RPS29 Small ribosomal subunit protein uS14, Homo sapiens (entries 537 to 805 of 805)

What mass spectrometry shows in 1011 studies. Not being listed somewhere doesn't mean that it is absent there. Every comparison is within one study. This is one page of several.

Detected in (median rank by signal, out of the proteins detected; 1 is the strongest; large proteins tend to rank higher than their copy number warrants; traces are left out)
* TT cells  no. 3200 of 8100 (1 study)
* enteroids  no. 2900 of 6300 (1 study)
* urinary bladder  no. 2400 of 4600 (1 study)
* PNT1A cells  no. 2600 of 5300 (1 study)
* jejunal enterocytes  no. 2800 of 6200 (1 study)
* HFFF-TERT fibroblasts (Homo sapiens with Human betaherpesvirus 5)  no. 3200 of 7800 (1 study)
* pancreatic tumor epithelium  no. 2100 of 3200 (1 study)
* hepatocyte spheroids  no. 2100 of 3400 (2 studies, 1800 to 2400)
* choroid plexus organoids  no. 3000 of 6300 (1 study)
* QH cells  no. 2200 of 3500 (1 study)
* MRC-5 cells (Homo sapiens with Simian adenovirus Y25 with Severe acute respiratory syndrome coronavirus 2)  no. 2900 of 5900 (1 study)
* 293T cells (Homo sapiens with Severe acute respiratory syndrome coronavirus 2)  no. 3300 of 7600 (1 study)
* SK-N-SH cells (Homo sapiens with Severe acute respiratory syndrome coronavirus 2)  no. 2600 of 4600 (1 study)
* WM239A cells  no. 3300 of 7200 (1 study)
* cerebral cortex  no. 3000 of 6100 (2 studies, 2700 to 3400)
* epidermal keratinocytes  no. 2300 of 3400 (2 studies, 1900 to 2600)
* white matter  no. 2900 of 5200 (2 studies, 2400 to 3400)
* JHOC-5 cells  no. 3300 of 6900 (2 studies, 580 to 6000)
* Huh7 cells (Homo sapiens with SARS coronavirus)  no. 3200 of 6500 (1 study)
* SNU-C5 cells (Homo sapiens with Escherichia coli)  no. 3800 of 9100 (1 study)
* honeycomb cyst airway  no. 2400 of 3500 (1 study)
* nasal mucosa  no. 2600 of 4000 (1 study)
* NALM-6 cells  no. 3700 of 8100 (1 study)
* HLE-B3 cells  no. 2800 of 4600 (1 study)
* ovarian clear cell carcinoma cells  no. 3300 of 6100 (1 study)
* RC-K8 cells  no. 3700 of 7800 (1 study)
* LS1034 cells  no. 3700 of 7900 (1 study)
* luminal progenitor cells  no. 3200 of 5800 (1 study)
* SNU-C5 cells  no. 3800 of 8000 (1 study)
* A549-hACE2 cells  no. 3500 of 6700 (1 study)
* Calu-3 cells  no. 3700 of 7400 (2 studies, 3100 to 4300)
* meibomian gland carcinoma cells  no. 2600 of 3800 (1 study)
* fibroblasts (Homo sapiens with human cytomegalovirus)  no. 3500 of 6600 (1 study)
* A549-hACE2 cells (Homo sapiens with Severe acute respiratory syndrome coronavirus 2)  no. 3500 of 6700 (1 study)
* brain  no. 3100 of 5100 (1 study)
* Huh7 cells (Homo sapiens with Severe acute respiratory syndrome coronavirus 2)  no. 3700 of 7600 (1 study)
* embryonic stem cells  no. 3700 of 7100 (6 studies, 290 to 6400)
* COR-L24 cells  no. 4000 of 8500 (1 study)
* tonsil  no. 3100 of 5000 (1 study)
* U1 cells (Homo sapiens with Human immunodeficiency virus 1)  no. 3600 of 6400 (1 study)
* HK-2 cells (Homo sapiens with Severe acute respiratory syndrome coronavirus 2)  no. 3000 of 4300 (1 study)
* right atrium  no. 3300 of 5200 (1 study)
* kidney tubules  no. 3300 of 5000 (1 study)
* pancreatic stroma  no. 3400 of 5300 (1 study)
* temporal cortex  no. 3600 of 5300 (1 study)
* HFFF2 cells (Homo sapiens with Human betaherpesvirus 5)  no. 4100 of 6800 (1 study)
* N/TERT-1 keratinocytes  no. 4200 of 6900 (1 study)
* retinal pigment epithelium  no. 4300 of 7100 (1 study)
* colon goblet cells  no. 4200 of 6800 (1 study)
* HFFF2 cells  no. 4200 of 6700 (1 study)
* 1BR3-hTERT cells  no. 4500 of 7400 (1 study)
* HFFF-TERT fibroblasts  no. 4400 of 6900 (2 studies, 3800 to 5000)
* cervical squamous cell carcinoma cells  no. 4300 of 6300 (1 study)
* K029A cells  no. 4300 of 6300 (1 study)
* NCI-H1568 cells  no. 4800 of 7200 (1 study)
* fibroblasts (Homo sapiens with Murine respirovirus)  no. 5000 of 7300 (1 study)

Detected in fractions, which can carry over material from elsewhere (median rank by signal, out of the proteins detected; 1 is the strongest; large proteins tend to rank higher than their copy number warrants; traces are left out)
* Huh7 cells, polysomes (Homo sapiens with Zika virus)  no. 10 of 960 (1 study)
* Huh7 cells, polysomes  no. 13 of 990 (1 study)
* Huh7 cells, polysomes (Homo sapiens with Poliovirus)  no. 15 of 990 (1 study)
* Huh7 cells, polysomes (Homo sapiens with Dengue virus)  no. 16 of 880 (1 study)
* HEK293F cells, cytoplasm  no. 78 of 5700 (1 study)
* iPSC-derived cardiac fibroblast matrix, decellularized extracellular matrix  no. 99 of 5700 (1 study)
* coronary artery endothelial cells, nucleus  no. 65 of 1200 (1 study)
* HEK293 cells, extracellular vesicles  no. 57 of 770 (1 study)
* mammary epithelial cells, ribosomes  no. 68 of 880 (1 study)
* NGP cells, plasma membrane  no. 170 of 5500 (1 study)
* HPDE6-C7 cells, cell-derived extracellular matrix  no. 57 of 570 (1 study)
* T24 cells, extracellular matrix  no. 71 of 880 (1 study)
* HEK293 cells, Sarkosyl-soluble fraction  no. 180 of 3300 (1 study)
* umbilical vein endothelial cells, mitochondria (Homo sapiens with Acinetobacter baumannii)  no. 190 of 2600 (1 study)
* HEK293 cells, polysome fractions 11-20  no. 200 of 2300 (1 study)
* endothelial cells, extracellular vesicles  no. 150 of 1100 (1 study)
* HEK293F cells, nucleus  no. 340 of 5100 (1 study)
* pancreatic stellate cells, cell surface  no. 200 of 1800 (1 study)
* iPSC-derived motor neurons, synaptosomes  no. 280 of 3300 (1 study)
* HEK293 cells, nucleoplasm  no. 280 of 3400 (1 study)
* UM-UC-3 cells, extracellular matrix  no. 130 of 650 (1 study)
* HEK293 cells, cytosol  no. 250 of 2200 (2 studies, 150 to 350)
* BLaER1 cells, chromatin  no. 400 of 4800 (1 study)
* HEK293 cells, polysome fractions 9-10  no. 350 of 2900 (1 study)
* NBL-S cells, plasma membrane  no. 460 of 4800 (1 study)
* SK-N-BE(2)-C cells, plasma membrane  no. 460 of 4900 (1 study)
* U2OS cells, microtubule-enriched residue  no. 360 of 2800 (1 study)
* A549 cells, nucleus  no. 290 of 1500 (1 study)
* MIA PaCa-2 cells, cell surface  no. 280 of 1300 (1 study)
* kidney organoids, extracellular matrix  no. 480 of 3500 (1 study)
* MIA PaCa-2 cells, membranes  no. 390 of 2300 (1 study)
* NCCIT cells, membranes  no. 480 of 3400 (1 study)
* MDA-MB-231 cells, extracellular vesicles  no. 350 of 1800 (1 study)
* 16HBE14o- cells, extracellular vesicles  no. 250 of 830 (1 study)
* apoptotic bodies, extracellular vesicles  no. 410 of 2200 (1 study)
* SH-SY5Y cells, plasma membrane  no. 590 of 4600 (1 study)
* NCI-H358 tumoroids, extracellular matrix extract  no. 470 of 2500 (1 study)
* PANC-1 cells, cell surface  no. 370 of 1400 (1 study)
* SK-N-AS cells, plasma membrane  no. 650 of 4400 (1 study)
* U2OS cells, nucleus  no. 400 of 1600 (1 study)
* virions (Zaire ebolavirus with Homo sapiens)  no. 610 of 3300 (1 study)
* MDA-MB-231 cells, nucleus  no. 730 of 4600 (1 study)
* IMR-90 cells, insoluble fraction  no. 910 of 7300 (1 study)
* engineered vascular tissue, ECM-enriched extract (guanidine)  no. 1000 of 7800 (1 study)
* T128 cells, cell surface  no. 610 of 2800 (1 study)
* IMR-5 cells, plasma membrane  no. 790 of 4500 (1 study)
* foreskin fibroblasts, cytoplasm  no. 910 of 5900 (1 study)
* K562 cells, mitochondria insoluble fraction  no. 630 of 2700 (1 study)
* HCT116 cells, cytoplasm  no. 740 of 3200 (1 study)
* KG-1a cells, SMA-resistant membranes  no. 710 of 2700 (1 study)
* engineered vascular tissue, soluble extract  no. 1400 of 8100 (1 study)
* AMO-1 cells, cell surface  no. 920 of 3300 (1 study)
* induced pluripotent stem cells, mitochondria-enriched membranes  no. 970 of 3300 (1 study)
* HEK293T cells, extracellular vesicles  no. 1200 of 4200 (1 study)
* kidney organoids, cellular fraction  no. 1200 of 4100 (1 study)

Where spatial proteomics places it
* ribosome  U2OS cells, SGBS adipocytes, THP-1 cells
* high-density nucleosol, including ribosome  HCC827 cells, MCF7 cells, NCI-H322 cells, U251 cells

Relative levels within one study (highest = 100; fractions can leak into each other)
* induced pluripotent stem cells 100, neural progenitor cells 42, cortical neurons 17
* HT-29 cells 100, induced pluripotent stem cells 90, RKO cells 41
* MOLM-13 cells 100, OCI-AML5 cells 100, U-937 cells 93, SD-1 cells 93, down to EOL-1 cells 15
* RPMI-7951 cells 100, A375 cells 85, SH-4 cells 73, G-361 cells 61, down to SK-MEL-3 cells 42
* SU.86.86 cells 100, KYSE-270 cells 95, TT cells 70, COR-L24 cells 41
* SK-BR-3 cells membranes 100, PNT2 cells membranes 81, Caco-2 cells membranes 22
* HEK293T cells 100, Jurkat cells 67, SK-N-AS cells 57, CAL-33 cells 28
* pancreatic stellate cells 100, PANC-1 and stellate cell co-culture 16, PANC-1 cells 14
* pancreatic stellate cells 100, PANC-1 cells 33, PANC-1 and stellate cell co-culture 31
* ES-2 cells 100, A2780 cells 91, IGROV1 cells 77, NIH:OVCAR-3 cells 76, down to CaOV3 cells 36
* fractions of neural stem cells: cytosol 100, whole 73, nucleus 31

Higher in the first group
* human A375 melanoma cells; riboflavin-deficient vs 1 µM riboflavin medium, 144 h: 1.9x (n=5)
* human A375 melanoma cells; CR-1-31-B (10 nM, 36 h) vs DMSO: 1.5x (n=4)
* surgically resected breast tissue from patients with triple-negative breast cancer; triple-negative breast tumor vs matched adjacent non-tumor tissue: 5.4x (n=9)
* human Calu-3 cells; SARS-CoV-2 infection (24 h) vs mock: 1.3x (n=3)
* colon tissue from colorectal cancer patients; colorectal cancer tumor vs adjacent normal tissue: 1.8x (n=45)
* colorectal adenocarcinoma tissue of colorectal cancer patients vs colonic mucosa of colorectal cancer patients; colorectal adenocarcinoma vs matched benign colonic mucosa: 1.8x (n=15)
* human cultured cell line; CHIP knockout vs wild type, both treated with 17-AAG: 2.1x (n=3)
* adipocytes differentiated in culture from stromal vascular fraction cells of human subcutaneous adipose tissue; rosiglitazone vs solvent control: 2.3x (n=7)
* human HEK293T cells; cysteine-free medium vs complete medium (24 h): 1.5x (n=4)
* left ventricular myocardial tissue of human adults; aortic valve stenosis vs mitral valve regurgitation: 2x (n=17)
* human LM3 hepatocellular carcinoma cells; MALAT1 knockdown vs negative control: 7.9x (n=3)
* IL-2 expanded human MAIT cells isolated from blood and cultured; stimulation (anti-CD3/CD28, IL-12, IL-18, 18 h) vs IL-2 only: 1.6x (n=4)
* human MCF-7 breast cancer cells; 3T3-L1A-derived extracellular vesicles (2 µg/ml, 48 h) vs untreated: 1.8x (n=9)
* human MDA-MB-231 breast cancer cells; wild-type CXCR4 overexpression vs control: 1.5x (n=3)
* WHO grade I meningioma tumour tissue from patients; formalin-fixed paraffin-embedded vs fresh frozen preservation: 6.4x (n=8)
* human PANC-1 pancreatic cancer cells; RMC-7977 (168 h) vs DMSO: 1.5x (n=3)
* human induced pluripotent stem cell-derived retinal pigment epithelium monolayers; 12 h after enzymatic dissociation vs undissociated monolayer: 1.4x (n=3)
* human induced pluripotent stem cell-derived retinal pigment epithelium monolayers; 48 h after enzymatic dissociation vs undissociated monolayer: 1.5x (n=3)
* formalin-fixed paraffin-embedded soft tissue sarcoma tumours from patients; synovial sarcoma vs undifferentiated pleomorphic sarcoma: 2x (n=8)
* PMA-differentiated human THP-1 macrophages; M2-like polarization (IL-4 + IL-13) vs M0 macrophages: 1.7x (n=3)

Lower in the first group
* brain organoids derived from human induced pluripotent stem cells; prototypic OROV BeAn infection vs mock: 3.2x (n=3)
* brain organoids derived from human induced pluripotent stem cells; novel reassortant OROV infection vs mock: 2.9x (n=3)
* chronically stimulated human primary CD8+ T cells expanded in culture; TWS119 (7 µmol/L) vs DMSO: 2.7x (n=3)
* human cerebral organoids derived from stem cells; day 43 vs day 0 of differentiation: 1.5x (n=4)
* human cerebral organoids derived from stem cells; day 70 vs day 0 of differentiation: 2x (n=4)
* human cerebral organoids derived from stem cells; day 120 vs day 0 of differentiation: 2.3x (n=4)
* human CHLA-10 Ewing sarcoma cells with doxycycline-inducible EWSR1-FLI1 shRNA; doxycycline-induced EWSR1-FLI1 knockdown vs untreated: 1.6x (n=3)
* cortical neurons differentiated from human induced pluripotent stem cells vs neural progenitor cells differentiated from human induced pluripotent stem cells; neurons vs neural progenitor cells: 2.4x (n=6)
* cultured human cells; FBL knockdown vs scrambled control, 96 h: 2x (n=3)
* cultured human cells; STM METTL3 inhibitor vs DMSO: 1.4x (n=4)
* embryoid bodies differentiated from human HS980 embryonic stem cells vs human HS980 embryonic stem cells; embryoid body differentiation vs undifferentiated stem cells: 1.4x (n=3)
* microdissected parenchymal regions of pancreas from pancreatic ductal adenocarcinoma patients; neoplastic parenchyma vs histologically healthy acinar parenchyma: 2.6x (n=9)
* human gingival fibroblasts cultured in vitro; HSV-1 infection 48 h vs 0 h: 2x (n=3)
* human gingival fibroblasts cultured in vitro; HSV-1 infection 72 h vs 0 h: 1.8x (n=3)
* patient-derived GNS166 glioma stem cells cultured as adherent neural stem cell cultures; 5 µM FRB44 vs untreated: 2.3x (n=4)
* human HEK293 wild-type cells; hypoxia (1% O2, 1 week) vs normoxia (21% O2): 1.9x (n=3)
* human HEK293T cells; chronic heat stress 39 °C for 4 days vs 37 °C, Hsp90β knockout: 1.5x (n=3)
* human HEK293T cells; ATP5PD knockout vs wild type: 1.7x (n=3)
* AIFM1 complex size-exclusion fractions (100-200 kDa) of lysates from human HEK293T cells; AIFM1 knockout vs wild type: quantified only in Wild type (n=4)
* human HEK293T cells; MG132 vs DMSO in complete medium: 2x (n=4)
* human HepG2 cells; simvastatin (25 µM, 48 h) vs vehicle control: 2.7x (n=3, technical repeats)
* human HMC3 microglial cells; Torin2 (24 h) vs DMSO: 1.8x (n=3)
* human hTERT RPE-1 retinal pigment epithelial cells; ionizing radiation-induced senescence vs proliferating cells: 1.6x (n=4)
* polysomes isolated from human Huh7 cells; poliovirus (3 h) vs mock: 2.8x (n=3)
* polysomes isolated from human Huh7 cells; poliovirus (4 h) vs mock: 1.8x (n=3)
* human imBMEP-A immortalized bone marrow erythroid progenitor cells; day 7 vs day 0 of differentiation: 3.5x (n=8)
* NP-40-soluble fraction of human IMR90 lung fibroblasts; replicative senescent vs proliferative, both ATP-supplemented: 3x (n=4)
* induced hepatocytes differentiated from human iPSCs in culture vs human induced pluripotent stem cells; induced hepatocytes vs iPSCs, both control: 1.8x (n=5)
* human hiPSC-derived Ngn2-induced neurons vs human hiPSCs; Ngn2-induced neurons (18 days) vs hiPSCs: 8.7x (n=2)
* human iPSC-derived NGN2-induced glial-free excitatory neurons (igNeurons) differentiated from iPSCs; 9 days of differentiation vs undifferentiated iPSCs: 3.1x (n=3)
* human iPSC-derived NGN2-induced glial-free excitatory neurons (igNeurons) differentiated from iPSCs; day 15 vs day 9 of differentiation: 1.5x (n=3)
* human iPSC-derived NGN2-induced glial-free excitatory neurons (igNeurons) differentiated from iPSCs; day 40 neurons vs undifferentiated iPSCs: 4.8x (n=3)
* human iPSC-derived cells carrying doxycycline-inducible NGN2, cultured feeder-free; day 7 of neuronal induction vs undifferentiated iPSCs: 2.5x (n=3)
* human iPSC-derived cells carrying doxycycline-inducible NGN2, cultured feeder-free; day 14 of neuronal induction vs undifferentiated iPSCs: 3.7x (n=3)
* human induced pluripotent stem cells differentiated into keratinocytes in culture; day 17 of differentiation vs day 0: 1.9x (n=5)
* human KOLF2.1J iPSCs differentiated into neurons in culture; day 3 of neuronal differentiation vs undifferentiated iPSCs: 8.2x (n=5)
* human iPSC-derived (KOLF2.1J) neurons differentiated for 21 days; HSV-1 (MOI 0.1, 5 days) vs mock infection: 2.8x (n=3)
* human iPSC-derived (KOLF2.1J) neurons differentiated for 21 days; HSV-1 (MOI 1, 5 days) vs mock infection: 5.7x (n=3)
* human iPSC-derived (KOLF2.1J) neurons differentiated for 21 days; HSV-1 (MOI 5, 5 days) vs mock infection: 6.3x (n=3)
* human jejunal enteroids derived from adult stem cells; apical-out suspension culture vs Matrigel culture, both in differentiation medium for 6 days: 1.5x (n=4)
* human imatinib-resistant ImR K562 cells transduced with shRNA; LIN28A shRNA knockdown vs scrambled shRNA: 1.6x (n=3)
* human K562 cells stably transduced with a lentiviral vector; LIN28A overexpression vs empty vector: 1.3x (n=3)
* immortalized human KM155C25 skeletal muscle satellite cells; differentiation day 1 (24 h) vs proliferating myoblasts (day -1): 1.3x (n=3)
* immortalized human KM155C25 skeletal muscle satellite cells; differentiation day 2 (48 h) vs proliferating myoblasts (day -1): 1.4x (n=3)
* immortalized human KM155C25 skeletal muscle satellite cells; differentiation day 3 (72 h) vs proliferating myoblasts (day -1): 1.7x (n=3)
* immortalized human KM155C25 skeletal muscle satellite cells; differentiation day 4 (96 h) vs proliferating myoblasts (day -1): 1.8x (n=3)
* human LNCaP cells; compound T (48 h) vs DMSO: 1.6x (n=3)
* human LUHMES cells differentiated towards neurons in culture; day 15 of differentiation vs day 0, wild type: 3x (n=3)
* human MCF7 breast cancer cells; STARD7 shRNA knockdown vs control shRNA: 1.7x (n=3)
* human MDA-MB-231 breast cancer cells; PLXNB2 siRNA knockdown vs control siRNA, both as clusters: 2x (n=3)
* human MDA-MB-231 breast cancer cells vs human MCF-10A breast epithelial cells; MDA-MB-231 triple-negative breast cancer cells vs non-tumorigenic MCF-10A cells: 1.6x (n=9)
* human iPSC-derived patterned motor neurons; differentiation time point 10 vs time point 1: 2.3x (n=2)
* neural progenitor cells differentiated from human induced pluripotent stem cells vs human induced pluripotent stem cells; neural progenitor cells vs pluripotent stem cells: 2.1x (n=6)
* formalin-fixed paraffin-embedded pancreas tissue from people; pancreatoblastoma vs normal: 1.5x (n=9)
* formalin-fixed paraffin-embedded pancreas tissue from people; pancreatic ductal adenocarcinoma vs normal: 3.6x (n=9)
* human PaTu-8988T pancreatic cancer cells; 5 uM brequinar (24 h) vs DMSO: 1.6x (n=3)
* human ReNcell neural stem cells differentiated into neurons; day 3 vs day 0 of neuronal induction, 2D culture: 1.5x (n=2)
* human ReNcell neural stem cells differentiated into neurons; day 8 vs day 0 of neuronal induction, 2D culture: 1.9x (n=2)
* human ReNcell neural stem cells differentiated into neurons; day 18 vs day 0 of neuronal induction, 2D culture: 1.8x (n=2)
* human ReNcell neural stem cells differentiated into neurons; day 8 vs day 0 of neuronal induction, 3D culture: 1.8x (n=2)
* human ReNcell neural stem cells differentiated into neurons; day 18 vs day 0 of neuronal induction, 3D culture: 2.9x (n=2)
* human RWPE-1 benign prostate epithelial cells; KSFM vs MEM culture medium in RWPE-1 cells: 1.8x (n=3)
* human SH-SY5Y neuroblastoma cells; retinoic acid in 10% FBS for 6 days vs undifferentiated: 2x (n=3)
* human SH-SY5Y neuroblastoma cells; retinoic acid then retinoic acid plus TPA in 10% FBS for 6 days vs undifferentiated: 1.8x (n=3)
* human SH-SY5Y neuroblastoma cells; retinoic acid in 3% FBS for 6 days vs undifferentiated: 2.1x (n=3)
* human SH-SY5Y neuroblastoma cells; retinoic acid then retinoic acid plus TPA in 3% FBS for 6 days vs undifferentiated: 1.7x (n=3)
* sonicate fluid from arthroplasty components removed at revision surgery from people; periprosthetic joint infection vs non-infectious arthroplasty failure: 2.1x (n=24)
* formalin-fixed paraffin-embedded testis biopsies from men with azoospermia; Sertoli cell only syndrome vs obstructive azoospermia with normal spermatogenesis: 1.6x (n=9)
* human U1 promonocytic cells latently infected with HIV-1; prostratin vs untreated: 1.7x (n=3)
* human U1 promonocytic cells latently infected with HIV-1; DON vs untreated: 2.4x (n=3)
* human U1 promonocytic cells latently infected with HIV-1; DON plus prostratin vs untreated: 2.5x (n=3)
* human U251 glioblastoma cells under continuous temozolomide treatment; temozolomide for 6 days vs untreated: 1.8x (n=5)
* human U937 promonocytic cells; DON vs untreated: 1.6x (n=3)

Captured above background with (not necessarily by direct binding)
* RIME pull-downs from human 42D enzalutamide-resistant prostate cancer cells; ARNTL pull-down vs IgG, enzalutamide-resistant 42D cells: quantified only in ARNTL 42D (n=4)
* PhastID proximity-labeling streptavidin pull-downs from human A549 cells; KRAS G12D PhastID pull-down vs no-bait control: 6.3x (n=3)
* PhastID proximity-labeling streptavidin pull-downs from human A549 cells; KRAS G12V PhastID pull-down vs no-bait control: 4.1x (n=3)
* co-immunoprecipitations from human A549-ACE2 cells; anti-SND1 pull-down vs IgG, uninfected cells: 2.2x (n=2)
* co-immunoprecipitations from human A549-ACE2 cells; anti-SND1 pull-down vs IgG, SARS-CoV-2 infected cells: 3.7x (n=2)
* pull-downs with NeutrAvidin beads from lysates of human bone marrow stromal cells; sHA1 pull-down vs biotin alone: quantified only in sHA1 (n=5)
* pull-downs with NeutrAvidin beads from lysates of human bone marrow stromal cells; 6psHA pull-down vs biotin alone: quantified only in 6psHA (n=5)
* pull-downs with NeutrAvidin beads from lysates of human bone marrow stromal cells; ppsHA pull-down vs biotin alone: quantified only in ppsHA (n=5)
* pull-downs from cultured human cells; RPS3 pull-down vs control pull-down: quantified only in RPS3 (n=3)
* pull-downs from cultured human cells; RPS3 pull-down vs control pull-down, both with PR20 treatment: quantified only in RPS3 + PR20 (n=3)
* immunoprecipitates from RNase A-treated human cultured cells; PABPN1 immunoprecipitate vs anti-Myc control: 6.4x (n=2)
* anti-GFP pull-downs from human cultured cells; GFP-TAF2-IDR pull-down vs control pull-down: 3.5x (n=4)
* anti-FLAG pull-downs from human cultured cells; FLAG-DICER pull-down vs empty vector pull-down, both with control siRNA: quantified only in DICER siCTRL (n=3)
* streptavidin pull-downs from human cultured cells expressing BirA*-Flag fusions; PHB2-BirA*-Flag pull-down vs BirA*-Flag alone: 5.5x (n=3)
* GFP-Trap pull-downs from the cytosolic fraction of human Hap1 cells; STG-p62 pull-down vs p62 knockout pull-down: 2.1x (n=3)
* GFP-Trap pull-downs from the membranous fraction of human Hap1 cells; STG-p62 pull-down vs p62 knockout pull-down: 2.4x (n=3)
* immunoprecipitates from human HCT116 colon carcinoma cells; anti-p62 immunoprecipitation vs IgG control, tetrasomy 5 cells with DMSO: 2.9x (n=4)
* immunoprecipitates from human HCT116 colon carcinoma cells; anti-p62 immunoprecipitation vs IgG control, tetrasomy 5 cells with bafilomycin A1: 2.2x (n=4)
* Strep-tag pull-downs from human HEK293 cells; One-STrEP-LGP2 pull-down vs One-STrEP-Cherry pull-down: quantified only in LGP2 bait (n=3)
* GFP-Trap pull-downs from human HEK-293 T-REx Flp-In cells; GFP-METTL9 pull-down vs GFP alone: 4x (n=3)
* StrepTactin pull-downs from human HEK293 Flp-In T-REx cells; wild-type FUBI-eS30-StHA pull-down vs HASt-GFP pull-down: 9.3x (n=3)
* anti-FLAG pull-downs from human HEK293 cells; COX4-FLAG pull-down vs untagged control: 2.1x (n=3)
* GFP-Trap pull-downs from nuclear-enriched extracts of human HEK293 Flp-In T-REx cells; eGFP-FAN1 pull-down vs parental cells without GFP-FAN1: 3.7x (n=4)
* acyl-biotin exchange streptavidin pull-downs from human HEK293 cells; hydroxylamine-treated (S-palmitoylated protein enrichment) vs no hydroxylamine control: quantified only in hydroxylamine (n=4)
* anti-GFP co-IPs from human HEK293T cells expressing eGFP-tagged proteins; wild-type eGFP-FUS co-IP vs FLAG-eGFP control co-IP: quantified only in WT FUS (n=3)
* anti-GFP co-IPs from human HEK293T cells expressing eGFP-tagged proteins; P525L eGFP-FUS co-IP vs FLAG-eGFP control co-IP: quantified only in P525L FUS (n=3)
* immunoprecipitates from Dicer-knockout HEK293T cells stably expressing FLAG-HA-tagged human DICER; anti-HA DICER IP vs anti-MYC control IP, both mock-infected: 8.1x (n=3, technical repeats)
* anti-HA pull-downs from human HEK293T cells transiently expressing HA-tagged proteins; HA-PRRC2B long pull-down vs HA-mCherry control: 14x (n=4)
* anti-HA pull-downs from human HEK293T cells transiently expressing HA-tagged proteins; HA-PRRC2B short pull-down vs HA-mCherry control: 5.2x (n=4)
* anti-myc pull-downs from human HEK293T cells; EMC1-myc (Bpa variants) pull-down vs empty vector control: 4.8x (n=4)
* RNA bait pull-downs on oligo(dT) beads from human HEK293T cell lysate; Pt1 RNA bait pull-down vs scrambled RNA bait pull-down: 2x (n=3)
* immunoprecipitates from human induced pluripotent stem cells; anti-FUS IP vs anti-Flag control IP, wild-type, RNase-treated lysate: quantified only in WT RNase FUS IP (n=3)
* anti-GFP pull-downs from human iPSC-derived neurons; wild-type FUS-eGFP pull-down vs untargeted control pull-down: 5.9x (n=3)
* anti-GFP pull-downs from human iPSC-derived neurons; P525L FUS-eGFP pull-down vs untargeted control pull-down: 4.7x (n=3)
* anti-FLAG pull-downs from human OVCAR5 cells; FLAG-CT45 pull-down vs FLAG alone: 2.5x (n=3)
* anti-immunoprecipitates from human Raji cells; anti-ZNF768 antibody pull-down vs anti-Pes1 control antibody pull-down: 2.4x (n=3)
* anti-FLAG pull-downs from human U2OS cells overexpressing N-terminally FLAG-tagged constructs; FLAG-MRG15 wild type pull-down vs empty vector, 1 h after UV: 4.3x (n=2)

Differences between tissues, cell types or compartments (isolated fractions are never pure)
* Homo sapiens CD4+ T cells; nucleus vs cytosol, resting cells: 4.1x lower (n=3)
* Homo sapiens CD4+ T cells; membrane/organelle fraction vs cytosol, resting cells: 2.6x lower (n=3)
* Homo sapiens cultured cells; nucleus vs cytoplasm in mock-infected cells: 1.6x lower (n=4)
* Homo sapiens; cultured fibroblasts vs cultured keratinocytes: 6.3x higher (n=5)
* Homo sapiens; foreskin fibroblasts vs H9 embryonic stem cells: 1.3x lower (n=3)
* Homo sapiens; foreskin fibroblasts vs HS980 embryonic stem cells: 1.5x lower (n=3)
* Homo sapiens foreskin fibroblasts; nuclear vs cytoplasmic fraction, mock-infected: 3.1x lower (n=3)
* Homo sapiens HEK293F cells; nuclear fraction vs cytoplasmic fraction: 2.8x lower (n=4)
* human neural stem cells; nucleus vs whole cell input: 2.4x lower (n=4)
* human neural stem cells; nucleus vs cytosol: 3.2x lower (n=4)
* Homo sapiens; stroma vs tumor epithelium: 2x lower (n=15)
* Homo sapiens; RKO cells vs iPSCs: 2.2x lower (n=3)
* Homo sapiens; SCC-25 cells vs HSC-6 cells: 1.6x higher (n=3)
* Homo sapiens; fibroblast-like synoviocytes vs mesenchymal stromal cells: 2.3x lower (n=5)

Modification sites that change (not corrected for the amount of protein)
* Y7 phosphorylation (P62273): human SW620 colorectal carcinoma cells; regorafenib, selumetinib, vemurafenib and GDC-0994 combination vs vehicle: 3.3x lower (n=2)